== C04F12.1 (Piwi domain-containing protein) in Caenorhabditis elegans ==

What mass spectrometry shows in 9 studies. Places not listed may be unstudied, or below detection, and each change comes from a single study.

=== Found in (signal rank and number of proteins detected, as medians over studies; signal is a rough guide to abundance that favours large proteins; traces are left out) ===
- dauer larva [no. 220 of 3100 (1 study)]
- young adult [no. 3400 of 5400 (1 study)]
- whole animal [no. 4000 of 6000 (1 study)]
- L4 larva [no. 4200 of 6000 (1 study)]

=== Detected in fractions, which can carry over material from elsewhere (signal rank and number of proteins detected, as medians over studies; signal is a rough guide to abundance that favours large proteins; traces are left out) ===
- whole-animal lysate, soluble fraction [no. 1000 of 4000 (1 study)]

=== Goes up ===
- single whole adult Caenorhabditis elegans worms | adult day 10 vs adult day 1 | 1.6× (n=10)
- single whole adult Caenorhabditis elegans worms | adult day 10 vs adult day 5 | 2.2× (n=10)
- whole L1 larvae of Caenorhabditis elegans | lin-52(n771) mutant vs wild type, both mock-treated | 2.4× (n=5)
- whole Caenorhabditis elegans worms | ufd-3 mutant vs wild type | 5× (n=3)
- insoluble fraction of lysate from non-synchronized hsp-17 deletion Caenorhabditis elegans heated at 37 °C | added Hsp16.2 vs no added chaperone | 5.9× (n=4)
- insoluble fraction of lysate from non-synchronized hsp-17 deletion Caenorhabditis elegans heated at 37 °C | added Sip1 vs no added chaperone | 4.5× (n=4)
- whole adult C. elegans worms | day 15 vs day 1 of adulthood, wild type | 3.8× (n=4)
- whole adult Caenorhabditis elegans worms fed E. coli HT115 | ncl-1 RNAi vs control RNAi at adult day 12 | 1.5× (n=5)
- whole adult Caenorhabditis elegans worms fed E. coli HT115 | adult day 12 vs adult day 2, both control RNAi | 1.9× (n=5)
- 1-day-old adult Caenorhabditis elegans sek-1 mutant worms | cisplatin (300 ug/ml, 6 h) vs untreated, in sek-1 mutants | 1.6× (n=4)

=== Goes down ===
- whole L1 larvae of Caenorhabditis elegans lin-52(n771) mutants | UV-B (60 mJ/cm2, 6 h) vs mock treatment | 1.8× (n=5)
- whole daf-2(e1370) mutant Caenorhabditis elegans larvae | L3 larvae (exiting dauer) vs dauer larvae | quantified only in dauer (n=3)

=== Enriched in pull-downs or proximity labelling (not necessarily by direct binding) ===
- antiserum co-immunoprecipitations from lysate of mixed-stage Caenorhabditis elegans worms | Sip1 pull-down vs pre-immune serum control, at 20 °C | 2.5× (n=3)
- antiserum co-immunoprecipitations from lysate of mixed-stage Caenorhabditis elegans worms | Hsp16.2 pull-down vs pre-immune serum control, at 20 °C | 3.1× (n=3)